Protein abundance in whole wild-type (Col-0) Arabidopsis thaliana seedlings grown on half-strength MS medium (1 to 393 of 4723)

Wild-type Col-0 Arabidopsis seedlings were grown on half-strength Murashige and Skoog agar and, at six days old, moved to fresh medium without added salt for two more days. Whole seedlings, roots and shoots together, were harvested, and their total protein was measured by label-free data-independent acquisition mass spectrometry. These plants are the unstressed wild-type reference for a study of salt tolerance in a brassinosteroid-signalling mutant.

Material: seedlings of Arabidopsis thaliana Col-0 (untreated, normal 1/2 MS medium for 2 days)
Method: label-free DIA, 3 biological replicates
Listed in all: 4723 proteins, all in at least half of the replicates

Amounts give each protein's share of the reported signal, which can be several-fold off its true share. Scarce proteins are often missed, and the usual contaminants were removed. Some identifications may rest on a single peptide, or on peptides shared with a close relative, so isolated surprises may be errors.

Gene,Protein name,Amount (%)
rbcL,Ribulose bisphosphate carboxylase large chain,14
RBCS-3B,"Ribulose bisphosphate carboxylase small subunit 3B, chloroplastic",11
RBCS-1A,"Ribulose bisphosphate carboxylase small subunit 1A, chloroplastic",3
atpA,"ATP synthase subunit alpha, chloroplastic",2.1
atpB,"ATP synthase subunit beta, chloroplastic",1.6
psbC,Photosystem II CP43 reaction center protein,1.5
RCA,"Ribulose bisphosphate carboxylase/oxygenase activase, chloroplastic",1.3
psbB,Photosystem II CP47 reaction center protein,1.3
AT1G15820.1,,1.2
PSBO2,"Oxygen-evolving enhancer protein 1-2, chloroplastic",1
At1g07920,Elongation factor 1-alpha,1
At1g56190,"Phosphoglycerate kinase 2, chloroplastic",1
GAPA2,"Glyceraldehyde-3-phosphate dehydrogenase GAPA2, chloroplastic",0.99
TKL-1,"Transketolase-1, chloroplastic",0.82
psbD,Photosystem II D2 protein,0.81
BCA1,"Beta carbonic anhydrase 1, chloroplastic",0.77
TUFA,"Elongation factor Tu, chloroplastic",0.74
MS1,5-methyltetrahydropteroyltriglutamate--homocysteine methyltransferase 1,0.71
FBA2,"Fructose-bisphosphate aldolase 2, chloroplastic",0.66
petA,Cytochrome f,0.65
PSAF,"Photosystem I reaction center subunit III, chloroplastic",0.65
LHCB5,"Chlorophyll a-b binding protein CP26, chloroplastic",0.64
LHCA3,"Photosystem I chlorophyll a/b-binding protein 3-1, chloroplastic",0.6
PGK1,"Phosphoglycerate kinase 1, chloroplastic",0.55
PBP1,PYK10-binding protein 1,0.55
HSP70-1,Heat shock 70 kDa protein 1,0.54
psaD1,"Photosystem I reaction center subunit II-1, chloroplastic",0.54
GLO1,Glycolate oxidase 1,0.53
RPL12C,Large ribosomal subunit protein bL12cx,0.5
PSBQ1,"Oxygen-evolving enhancer protein 3-1, chloroplastic",0.5
psbA,Photosystem II protein D1,0.5
At5g08670,"ATP synthase subunit beta-1, mitochondrial",0.5
GAPB,"Glyceraldehyde-3-phosphate dehydrogenase GAPB, chloroplastic",0.47
psaB,Photosystem I P700 chlorophyll a apoprotein A2,0.46
FBA1,"Fructose-bisphosphate aldolase 1, chloroplastic",0.43
At3g55800,"Sedoheptulose-1,7-bisphosphatase, chloroplastic",0.41
CPN60B1,"Chaperonin 60 subunit beta 1, chloroplastic",0.41
GAPC2,"Glyceraldehyde-3-phosphate dehydrogenase GAPC2, cytosolic",0.41
RBCS-1B,"Ribulose bisphosphate carboxylase small subunit 1B, chloroplastic",0.4
GAPA1,"Glyceraldehyde-3-phosphate dehydrogenase GAPA1, chloroplastic",0.38
ENO2,Bifunctional enolase 2/transcriptional activator,0.37
CAT3,Catalase-3,0.36
GLN2,"Glutamine synthetase, chloroplastic/mitochondrial",0.36
LHCB4.2,"Chlorophyll a-b binding protein CP29.2, chloroplastic",0.33
At2g07698,"ATP synthase subunit alpha, mitochondrial",0.33
CTIMC,"Triosephosphate isomerase, cytosolic",0.32
LHCB2.2,"Chlorophyll a-b binding protein 2.2, chloroplastic",0.3
RBG7,Glycine-rich RNA-binding protein 7,0.28
SAHH1,Adenosylhomocysteinase 1,0.26
CPN20,"20 kDa chaperonin, chloroplastic",0.26
CLPC2,"Chaperone protein ClpC2, chloroplastic",0.25
CPN60A1,"Chaperonin 60 subunit alpha 1, chloroplastic",0.25
At1g32060,"Phosphoribulokinase, chloroplastic",0.25
LOS1,Elongation factor 2,0.25
RPS3AB,Small ribosomal subunit protein eS1y,0.24
At5g06290,"2-Cys peroxiredoxin BAS1-like, chloroplastic",0.24
PSBP1,"Oxygen-evolving enhancer protein 2-1, chloroplastic",0.23
GGAT1,Glutamate--glyoxylate aminotransferase 1,0.23
METK4,S-adenosylmethionine synthase 4,0.23
CAT2,Catalase-2,0.23
psaA,Photosystem I P700 chlorophyll a apoprotein A1,0.22
BGLU21,Beta-glucosidase 21,0.22
GLL23,Inactive GDSL esterase/lipase-like protein 23,0.22
LFNR1,"Ferredoxin--NADP reductase, leaf isozyme 1, chloroplastic",0.22
DRT112,"Plastocyanin major isoform, chloroplastic",0.21
GRF4,14-3-3-like protein GF14 phi,0.21
PSBO1,"Oxygen-evolving enhancer protein 1-1, chloroplastic",0.21
ACT11,Actin-11,0.2
PSAE1,"Photosystem I reaction center subunit IV A, chloroplastic",0.2
HSP70-6,"Heat shock 70 kDa protein 6, chloroplastic",0.2
petC,"Cytochrome b6-f complex iron-sulfur subunit, chloroplastic",0.2
BCA2,"Beta carbonic anhydrase 2, chloroplastic",0.19
AAC1,"ADP,ATP carrier protein 1, mitochondrial",0.19
ACT8,Actin-8,0.19
At4g32260,ATPase b'-subunit,0.19
CYP20-3,"Peptidyl-prolyl cis-trans isomerase CYP20-3, chloroplastic",0.19
FBA8,"Fructose-bisphosphate aldolase 8, cytosolic",0.19
atpF,"ATP synthase subunit b, chloroplastic",0.18
LFNR2,"Ferredoxin--NADP reductase, leaf isozyme 2, chloroplastic",0.18
GER3,Germin-like protein subfamily 3 member 3,0.18
FBA6,"Fructose-bisphosphate aldolase 6, cytosolic",0.18
VHA-A,V-type proton ATPase catalytic subunit A,0.17
ATPC1,"ATP synthase gamma chain 1, chloroplastic",0.17
SHM2,"Serine hydroxymethyltransferase 2, mitochondrial",0.17
PSBQ2,"Oxygen-evolving enhancer protein 3-2, chloroplastic",0.17
ACP4,"Acyl carrier protein 4, chloroplastic",0.16
MLP423,MLP-like protein 423,0.16
NDK1,Nucleoside diphosphate kinase 1,0.16
RPSaA,Small ribosomal subunit protein uS2z,0.16
At1g53240,"Malate dehydrogenase 1, mitochondrial",0.16
SHM1,"Serine hydroxymethyltransferase 1, mitochondrial",0.16
PSAK,"Photosystem I reaction center subunit psaK, chloroplastic",0.15
GLDP1,"Glycine dehydrogenase (decarboxylating) 1, mitochondrial",0.15
CSP41B,"Chloroplast stem-loop binding protein of 41 kDa b, chloroplastic",0.15
ATPD,"ATP synthase subunit delta, chloroplastic",0.15
MLP328,MLP-like protein 328,0.15
PRXIIE,"Peroxiredoxin-2E, chloroplastic",0.14
CP29B,"RNA-binding protein CP29B, chloroplastic",0.14
GSA2,"Glutamate-1-semialdehyde 2,1-aminomutase 2, chloroplastic",0.14
GSTU20,Glutathione S-transferase U20,0.14
GLU1,"Ferredoxin-dependent glutamate synthase 1, chloroplastic/mitochondrial",0.14
RPS27AB,Ubiquitin-ribosomal protein eS31y fusion protein,0.14
RPP0B,Large ribosomal subunit protein uL10y,0.14
RPI3,"Probable ribose-5-phosphate isomerase 3, chloroplastic",0.13
HEMC,"Porphobilinogen deaminase, chloroplastic",0.13
GSTU19,Glutathione S-transferase U19,0.13
GDCST,"Aminomethyltransferase, mitochondrial",0.13
BIP2,Heat shock 70 kDa protein BIP2,0.13
RPL22B,Large ribosomal subunit protein eL22z,0.13
AT5G36700.1,,0.13
LTP1,Non-specific lipid-transfer protein 1,0.13
APX1,"L-ascorbate peroxidase 1, cytosolic",0.12
GLX1,Lactoylglutathione lyase GLX1,0.12
PSAH2,"Photosystem I reaction center subunit VI-2, chloroplastic",0.12
At3g15360,"Thioredoxin M4, chloroplastic",0.12
RPE,"Ribulose-5-phosphate-3-epimerase, chloroplastic",0.12
RBG8,Glycine-rich RNA-binding protein 8,0.12
RPS14A,Small ribosomal subunit protein uS11z,0.12
LHCB3,"Chlorophyll a-b binding protein 3, chloroplastic",0.12
TIM,"Triosephosphate isomerase, chloroplastic",0.12
HPR,"Glycerate dehydrogenase HPR, peroxisomal",0.12
RPL3A,Large ribosomal subunit protein uL3c,0.12
EIF4A1,Eukaryotic initiation factor 4A-1,0.11
PLAT2,PLAT domain-containing protein 2,0.11
psbF,Cytochrome b559 subunit beta,0.11
At3g58610,"Ketol-acid reductoisomerase, chloroplastic",0.11
TUBA6,Tubulin alpha-6 chain,0.11
RPS1,Small ribosomal subunit protein bS1c,0.11
PTAC16,"Protein PLASTID TRANSCRIPTIONALLY ACTIVE 16, chloroplastic",0.11
HTR2,Histone H3.1,0.11
RPL12A,Large ribosomal subunit protein uL11z,0.11
GSTF10,Glutathione S-transferase F10,0.11
RPL7B,Large ribosomal subunit protein uL30y,0.11
PSBS,"Photosystem II 22 kDa protein, chloroplastic",0.11
RIDA,"Reactive Intermediate Deaminase A, chloroplastic",0.1
JAL34,Jacalin-related lectin 34,0.1
GDH1,"Glycine cleavage system H protein 1, mitochondrial",0.1
TGG1,Myrosinase 1,0.1
PGK3,"Phosphoglycerate kinase 3, cytosolic",0.1
RPS4A,Small ribosomal subunit protein eS4z,0.1
ADK1,Adenosine kinase 1,0.099
VHA-B2,V-type proton ATPase subunit B2,0.098
LHCB4.1,"Chlorophyll a-b binding protein CP29.1, chloroplastic",0.098
CP29A,"29 kDa ribonucleoprotein, chloroplastic",0.096
At2g37660,"Uncharacterized protein At2g37660, chloroplastic",0.093
MTHFR1,Methylenetetrahydrofolate reductase (NADH) 1,0.093
RPL13AB,Large ribosomal subunit protein uL13y,0.092
DHAR1,"Glutathione S-transferase DHAR1, mitochondrial",0.092
ELF5A-2,Eukaryotic translation initiation factor 5A-2,0.091
HSP90-4,Heat shock protein 90-4,0.091
CHLP,"Geranylgeranyl diphosphate reductase, chloroplastic",0.09
PSAN,"Photosystem I reaction center subunit N, chloroplastic",0.089
UGP1,UTP--glucose-1-phosphate uridylyltransferase 1,0.089
TCTP1,Translationally-controlled tumor protein 1,0.088
psaC,Photosystem I iron-sulfur center,0.087
At1g07660,Histone H4,0.087
GSTF8,"Glutathione S-transferase F8, chloroplastic",0.086
FTSH1,"ATP-dependent zinc metalloprotease FTSH 1, chloroplastic",0.085
GLDP2,"Glycine dehydrogenase (decarboxylating) 2, mitochondrial",0.085
PDH2,"Pyruvate dehydrogenase E1 component subunit beta-1, mitochondrial",0.084
MDAR5,"Monodehydroascorbate reductase, chloroplastic/mitochondrial",0.082
PAP6,"Plastid-lipid-associated protein 6, chloroplastic",0.081
VHA-B3,V-type proton ATPase subunit B3,0.081
RPL22C,Large ribosomal subunit protein eL22y,0.081
AAC2,"ADP,ATP carrier protein 2, mitochondrial",0.08
petB,Cytochrome b6,0.08
RPL23A,Large ribosomal subunit protein uL14x/uL14z/uL14y,0.08
ACO1,Aconitate hydratase 1,0.08
RPS9B,Small ribosomal subunit protein uS4z,0.079
LOX2,"Lipoxygenase 2, chloroplastic",0.078
TUBB7,Tubulin beta-7 chain,0.077
METK3,S-adenosylmethionine synthase 3,0.077
RPL4,Large ribosomal subunit protein uL4c,0.077
VDAC3,Mitochondrial outer membrane protein porin 3,0.077
RPS18A,Small ribosomal subunit protein uS13z/uS13y/uS13x,0.076
GLO2,Glycolate oxidase 2,0.075
HCF136,"Photosystem II stability/assembly factor HCF136, chloroplastic",0.075
HSP70-7,"Heat shock 70 kDa protein 7, chloroplastic",0.074
CFBP1,"Fructose-1,6-bisphosphatase 1, chloroplastic",0.073
At5g19510,Elongation factor 1-beta 2,0.073
PPA6,"Soluble inorganic pyrophosphatase 6, chloroplastic",0.072
AT2G34430.1,,0.072
MDH1,"Malate dehydrogenase 1, cytoplasmic",0.072
RPS6B,Small ribosomal subunit protein eS6y,0.07
psbE,Cytochrome b559 subunit alpha,0.07
GSTF9,Glutathione S-transferase F9,0.069
CPEFG,"Elongation factor G, chloroplastic",0.068
GRF2,14-3-3-like protein GF14 omega,0.068
CICDH,Cytosolic isocitrate dehydrogenase [NADP],0.068
RPP2A,Large ribosomal subunit protein P2z,0.068
P23-1,Co-chaperone protein p23-1,0.068
rps19,Small ribosomal subunit protein uS19c,0.067
RAN1,GTP-binding nuclear protein Ran-1,0.066
RPS26A,Small ribosomal subunit protein eS26y,0.065
At1g57720,Probable elongation factor 1-gamma 2,0.065
BGLU23,Beta-glucosidase 23,0.064
At1g13930,Nodulin-related protein 2,0.064
PMDH2,"Malate dehydrogenase 2, peroxisomal",0.064
ESM1,GDSL esterase/lipase ESM1,0.064
RPL11A,Large ribosomal subunit protein uL5z,0.064
AT5G44020.1,,0.063
PDX11,Pyridoxal 5'-phosphate synthase subunit PDX1.1,0.062
OASA1,Cysteine synthase 1,0.062
SHM4,Serine hydroxymethyltransferase 4,0.061
RPL10,Large ribosomal subunit protein uL10c,0.061
GDH3,"Glycine cleavage system H protein 3, mitochondrial",0.061
CLPC1,"Chaperone protein ClpC1, chloroplastic",0.061
NAI2,TSA1-like protein,0.06
STR4,"Rhodanese-like domain-containing protein 4, chloroplastic",0.06
RGP1,UDP-arabinopyranose mutase 1,0.06
At3g47520,"Malate dehydrogenase, chloroplastic",0.06
HSP90-5,"Heat shock protein 90-5, chloroplastic",0.059
PGM2,"Probable 2,3-bisphosphoglycerate-independent phosphoglycerate mutase 2",0.059
PCAP1,Plasma membrane-associated cation-binding protein 1,0.059
NIR1,"Ferredoxin--nitrite reductase, chloroplastic",0.059
CPN10-2,"10 kDa chaperonin 2, chloroplastic",0.059
RPS19A,Small ribosomal subunit protein eS19z,0.059
RPL1,Large ribosomal subunit protein uL1c,0.059
MOD1,"Enoyl-[acyl-carrier-protein] reductase [NADH], chloroplastic",0.058
RPL5,Large ribosomal subunit protein uL5c,0.058
At3g54400,Peptidase A1 domain-containing protein,0.058
At3g19920,BTB/POZ domain protein,0.058
VTE3,"2-methyl-6-phytyl-1,4-hydroquinone methyltransferase, chloroplastic",0.057
At4g03505,Uncharacterized protein,0.057
RPL18C,Large ribosomal subunit protein eL18x,0.057
RPS13A,Small ribosomal subunit protein uS15z,0.056
AOR,"NADPH-dependent alkenal/one oxidoreductase, chloroplastic",0.056
HOL1,Thiocyanate methyltransferase 1,0.056
CHLM,"Magnesium protoporphyrin IX methyltransferase, chloroplastic",0.054
GSA1,"Glutamate-1-semialdehyde 2,1-aminomutase 1, chloroplastic",0.054
GSTF2,Glutathione S-transferase F2,0.054
At1g71500,Uncharacterized protein At1g71500,0.054
RPS15AA,Small ribosomal subunit protein uS8z/uS8w,0.054
CHLI1,"Magnesium-chelatase subunit ChlI-1, chloroplastic",0.053
RPS9,Small ribosomal subunit protein uS9c,0.052
At5g13450,"ATP synthase subunit O, mitochondrial",0.051
RPL23AA,Large ribosomal subunit protein uL23z,0.051
GRF1,14-3-3-like protein GF14 chi,0.051
RPL11,Large ribosomal subunit protein uL11c,0.051
CP31A,"31 kDa ribonucleoprotein, chloroplastic",0.051
LHCA4,"Chlorophyll a-b binding protein 4, chloroplastic",0.05
At2g33210,"Chaperonin CPN60-like 1, mitochondrial",0.05
NADP-ME2,NADP-dependent malic enzyme 2,0.049
At5g58330,"Malate dehydrogenase [NADP], chloroplastic",0.049
RPL9B,Large ribosomal subunit protein uL6z/uL6y,0.049
PDIL1-1,Protein disulfide isomerase-like 1-1,0.049
RPS8A,Small ribosomal subunit protein eS8z,0.049
PRF1,Profilin-1,0.049
BFRUCT3,"Acid beta-fructofuranosidase 3, vacuolar",0.049
BAS1,"2-Cys peroxiredoxin BAS1, chloroplastic",0.049
RRF,"Ribosome-recycling factor, chloroplastic",0.049
CYP18-3,Peptidyl-prolyl cis-trans isomerase CYP18-3,0.048
RPL17A,Large ribosomal subunit protein uL22z,0.048
HSP70-3,Heat shock 70 kDa protein 3,0.048
ACR11,ACT domain-containing protein ACR11,0.048
RPS3A,Small ribosomal subunit protein uS3z,0.048
ASP5,"Aspartate aminotransferase, chloroplastic",0.048
PER32,Peroxidase 32,0.048
CYP18-4,Peptidyl-prolyl cis-trans isomerase CYP18-4,0.048
APT3,Adenine phosphoribosyltransferase 3,0.048
CPX1,"Coproporphyrinogen-III oxidase 1, chloroplastic",0.047
TL29,"Thylakoid lumenal 29 kDa protein, chloroplastic",0.047
ALDH11A3,NADP-dependent glyceraldehyde-3-phosphate dehydrogenase,0.047
PETs,"Polyprotein of EF-Ts, chloroplastic",0.047
CDC48A,Cell division control protein 48 homolog A,0.046
RD21A,Cysteine proteinase RD21A,0.046
AAE3,Oxalate--CoA ligase,0.046
At1g14810,Semialdehyde dehydrogenase family protein,0.045
PDX13,Pyridoxal 5'-phosphate synthase subunit PDX1.3,0.045
GRF3,14-3-3-like protein GF14 psi,0.045
NSP1,Thiohydroximate-O-sulfate sulfur/sulfate-lyase (nitrile-forming) NSP1,0.045
PORC,"Protochlorophyllide reductase C, chloroplastic",0.045
THI1,"Thiamine thiazole synthase, chloroplastic",0.044
ARP1,Large ribosomal subunit protein uL3z,0.044
APS1,"Glucose-1-phosphate adenylyltransferase small subunit, chloroplastic",0.044
At1g30230,Elongation factor 1-delta 1,0.043
RPS20A,Small ribosomal subunit protein uS10z/uS10x,0.043
ICDH,Peroxisomal isocitrate dehydrogenase [NADP],0.043
AT5G62690.1,,0.043
PREP2,"Presequence protease 2, chloroplastic/mitochondrial",0.043
MDH2,"Malate dehydrogenase 2, cytoplasmic",0.043
GLYK,"D-glycerate 3-kinase, chloroplastic",0.043
RPL5A,Large ribosomal subunit protein uL18z,0.043
RPL13AA,Large ribosomal subunit protein uL13z,0.042
At2g14860,22 kDa peroxisomal membrane protein,0.042
rps4,Small ribosomal subunit protein uS4c,0.042
RPS16A,Small ribosomal subunit protein uS9z,0.042
MPT3,"Mitochondrial phosphate carrier protein 3, mitochondrial",0.042
CYP19-1,Peptidyl-prolyl cis-trans isomerase CYP19-1,0.042
MSR4,"Peptide methionine sulfoxide reductase A4, chloroplastic",0.042
PGMP,"Phosphoglucomutase, chloroplastic",0.042
ACO2,1-aminocyclopropane-1-carboxylate oxidase 2,0.042
TIG,"Trigger factor-like protein TIG, Chloroplastic",0.042
THF1,"Protein THYLAKOID FORMATION 1, chloroplastic",0.041
PRXQ,"Peroxiredoxin Q, chloroplastic",0.041
SIR,"Assimilatory sulfite reductase (ferredoxin), chloroplastic",0.041
At5g11420,BIIDXI-like protein At5g11420,0.041
GLL22,GDSL esterase/lipase 22,0.04
LTA2,"Dihydrolipoyllysine-residue acetyltransferase component 4 of pyruvate dehydrogenase complex, chloroplastic",0.04
RPL6A,Large ribosomal subunit protein eL6z,0.04
RPL4A,Large ribosomal subunit protein uL4z,0.04
RH3,"DEAD-box ATP-dependent RNA helicase 3, chloroplastic",0.04
VDAC1,Mitochondrial outer membrane protein porin 1,0.04
RPL10B,Large ribosomal subunit protein uL16y,0.039
CDSP32,"Thioredoxin-like protein CDSP32, chloroplastic",0.039
JAL35,Jacalin-related lectin 35,0.039
MS2,5-methyltetrahydropteroyltriglutamate--homocysteine methyltransferase 2,0.039
LAP1,Leucine aminopeptidase 1,0.039
CURT1B,"Protein CURVATURE THYLAKOID 1B, chloroplastic",0.039
PORB,"Protochlorophyllide reductase B, chloroplastic",0.039
AT1G15140.1,,0.039
At1g78860,EP1-like glycoprotein 4,0.038
MDAR1,"Monodehydroascorbate reductase 1, peroxisomal",0.038
rpl14,Large ribosomal subunit protein uL14c,0.038
At3g11780,MD-2-related lipid recognition domain-containing protein / ML domain-containing protein,0.038
TSN1,Ribonuclease TUDOR 1,0.037
ANN1,Annexin D1,0.037
AT1G10630.1,,0.037
RPL8A,Large ribosomal subunit protein uL2z,0.037
RPL7AB,Large ribosomal subunit protein eL8y,0.037
CRT1,Calreticulin-1,0.037
At3g13690,AT3G13690 protein,0.037
ADH2,Alcohol dehydrogenase class-3,0.036
At1g03680,"Thioredoxin M1, chloroplastic",0.036
HCF244,"Protein HIGH CHLOROPHYLL FLUORESCENCE PHENOTYPE 244, chloroplastic",0.036
AGT1,Serine--glyoxylate aminotransferase,0.036
CURT1A,"Protein CURVATURE THYLAKOID 1A, chloroplastic",0.036
RPS6,Small ribosomal subunit protein bS6c,0.035
KAS1,"3-oxoacyl-[acyl-carrier-protein] synthase I, chloroplastic",0.035
NDPK3,"Nucleoside diphosphate kinase III, chloroplastic/mitochondrial",0.035
RPL15A,Large ribosomal subunit protein eL15z,0.035
PURA,"Adenylosuccinate synthetase, chloroplastic",0.035
At1g70730,"Probable phosphoglucomutase, cytoplasmic 2",0.034
CAS,"Calcium sensing receptor, chloroplastic",0.034
PIP2-4,Probable aquaporin PIP2-4,0.034
RPS7C,Small ribosomal subunit protein eS7x,0.034
RPS10A,Small ribosomal subunit protein eS10z,0.034
CLPR3,"ATP-dependent Clp protease proteolytic subunit-related protein 3, chloroplastic",0.034
At1g24360,"3-oxoacyl-[acyl-carrier-protein] reductase, chloroplastic",0.034
PGDH1,"D-3-phosphoglycerate dehydrogenase 1, chloroplastic",0.034
LHCA1,"Chlorophyll a-b binding protein 6, chloroplastic",0.034
CAC2,"Biotin carboxylase, chloroplastic",0.034
PER12,Peroxidase 12,0.033
PSRP2,Small ribosomal subunit protein cS22,0.033
CYFBP,"Fructose-1,6-bisphosphatase, cytosolic",0.033
rps5,Small ribosomal subunit protein uS5c,0.033
DHAD,"Dihydroxy-acid dehydratase, chloroplastic",0.033
STIC2,"Nucleoid-associated protein At2g24020, chloroplastic",0.033
UGP2,UTP--glucose-1-phosphate uridylyltransferase 2,0.033
AT5G08050.1,,0.033
HEMB1,"Delta-aminolevulinic acid dehydratase 1, chloroplastic",0.033
ALAAT1,"Alanine aminotransferase 1, mitochondrial",0.033
MDAR2,Monodehydroascorbate reductase 2,0.032
LPD1,"Dihydrolipoyl dehydrogenase 1, mitochondrial",0.032
rpl16,Large ribosomal subunit protein uL16c,0.031
UBC28,Ubiquitin-conjugating enzyme E2 28,0.031
CP33,"RNA-binding protein CP33, chloroplastic",0.031
APA1,Aspartic proteinase A1,0.031
At5g26280,AT5g26280/T19G15_130,0.031
At1g67280,"Probable lactoylglutathione lyase, chloroplastic",0.031
RACK1C,Small ribosomal subunit protein RACK1x,0.031
PBA1,Proteasome subunit beta type-6,0.031
CYP73A5,Trans-cinnamate 4-monooxygenase,0.031
PPC2,Phosphoenolpyruvate carboxylase 2,0.031
TOC75-3,"Protein TOC75-3, chloroplastic",0.031
PLAT1,PLAT domain-containing protein 1,0.03
At1g09640,Probable elongation factor 1-gamma 1,0.03
At5g28840,"GDP-mannose 3,5-epimerase",0.029
IMDH1,"3-isopropylmalate dehydrogenase 1, chloroplastic",0.029
HSP90-7,Endoplasmin homolog,0.029
UGD3,UDP-glucose 6-dehydrogenase 3,0.029
HEME1,"Uroporphyrinogen decarboxylase 1, chloroplastic",0.029
GSTF6,Glutathione S-transferase F6,0.029
PGM1,"2,3-bisphosphoglycerate-independent phosphoglycerate mutase 1",0.029
CYP38,"Peptidyl-prolyl cis-trans isomerase CYP38, chloroplastic",0.028
RPL15,Large ribosomal subunit protein uL15c,0.028
VHA-E1,V-type proton ATPase subunit E1,0.028
rps2,Small ribosomal subunit protein uS2c,0.028
PLDALPHA1,Phospholipase D alpha 1,0.028
MPPbeta,"Probable mitochondrial-processing peptidase subunit beta, mitochondrial",0.028
FSD1,"Superoxide dismutase [Fe] 1, chloroplastic",0.028
RPL27A,Large ribosomal subunit protein eL27z,0.028
At1g23190,"Probable phosphoglucomutase, cytoplasmic 1",0.028
DHAR3,"Glutathione S-transferase DHAR3, chloroplastic",0.028
SBP2,Selenium-binding protein 2,0.027
CP31B,"RNA-binding protein CP31B, chloroplastic",0.027
MPPalpha1,"Probable mitochondrial-processing peptidase subunit alpha-1, mitochondrial",0.027
PAC1,Proteasome subunit alpha type-4-A,0.027
DAP,"LL-diaminopimelate aminotransferase, chloroplastic",0.027
At3g20370,TRAF-like family protein,0.027
UPP,"Uracil phosphoribosyltransferase, chloroplastic",0.027
RPL6,Large ribosomal subunit protein uL6c,0.027
LPD2,"Dihydrolipoyl dehydrogenase 2, mitochondrial",0.027

Both Rubisco subunits, chloroplast ATP synthase, photosystem II core proteins and Calvin-cycle enzymes such as transketolase and sedoheptulose-1,7-bisphosphatase lead the list. This reflects the dominance of green cotyledon tissue in young seedlings. Glycolate oxidase and catalase, which act in photorespiration, are also among the abundant proteins.